# Drosophila melanogaster ZAP3 ZAP3, isoform C [Q9W2Y5]

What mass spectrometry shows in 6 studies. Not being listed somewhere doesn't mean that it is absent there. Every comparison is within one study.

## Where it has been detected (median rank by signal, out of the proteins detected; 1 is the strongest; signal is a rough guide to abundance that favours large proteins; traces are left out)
• larva  rank 1600 of 5000 (1 study)
• S2R+ cells  rank 1500 of 4200 (1 study)
• prepupa  rank 2200 of 6900 (1 study)
• testis  rank 2500 of 5700 (1 study)

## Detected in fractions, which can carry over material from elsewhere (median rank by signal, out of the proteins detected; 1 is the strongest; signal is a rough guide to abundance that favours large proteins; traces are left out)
• L2-4 cells, cytoplasm  rank 420 of 3300 (1 study)
• L2-4 cells, final pellet  rank 500 of 3300 (1 study)
• L2-4 cells, soluble nuclear extract  rank 590 of 3800 (1 study)
• S2 cells, lipid droplets  rank 850 of 4100 (1 study)
• L2-4 cells, membranes  rank 870 of 3900 (1 study)
• L2-4 cells, chromatin  rank 1000 of 3400 (1 study)

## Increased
• Fl(2)d knockdown vs lacZ control knockdown [Drosophila S2R+ cells]: 1.6-fold (n=4)

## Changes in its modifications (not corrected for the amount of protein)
• K677 SUMOylation (diGly remnant on lysine) (Q9W2Y5): 6xHis-SUMO-TR pull-down vs wild-type control pull-down [ovaries of adult Drosophila melanogaster, Ni-affinity purified and K-GG enriched]: quantified only in His-SUMO (n=3)